## Vitis vinifera VIT_03s0132g00200 (methylmalonate-semialdehyde dehydrogenase (CoA acylating))

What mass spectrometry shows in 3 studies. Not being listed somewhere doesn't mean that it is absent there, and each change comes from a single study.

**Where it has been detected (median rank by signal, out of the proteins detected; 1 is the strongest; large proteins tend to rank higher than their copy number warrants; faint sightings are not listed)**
berry skin (Vitis vinifera with Vitis labrusca) | no. 290 of 820 (1 study)
berry skin | no. 400 of 1000 (1 study)
leaf petiole (Vitis vinifera with Grapevine red blotch virus) | no. 1000 of 4000 (1 study)
berry skin (Vitis vinifera with Vitis berlandieri with Vitis riparia) | no. 530 of 1000 (1 study)
leaf | no. 1000 of 2900 (1 study)
leaf (Vitis vinifera with Grapevine red blotch virus) | no. 1100 of 3000 (1 study)
young leaf | no. 1100 of 2400 (1 study)
young leaf (Vitis vinifera with Grapevine red blotch virus) | no. 1100 of 2400 (1 study)
berry mesocarp | no. 890 of 1400 (1 study)
leaf petiole | no. 1500 of 3900 (1 study)

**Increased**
berry mesocarp of Niagara Rosada grapevine; veraison vs pre-veraison: 1.6-fold (n=3)
berry mesocarp of Niagara Rosada grapevine; post-veraison vs pre-veraison: 2-fold (n=3)
leaf petioles of field-grown Gamay grapevines; Grapevine red blotch virus infection vs non-infected: 1.9-fold (n=3)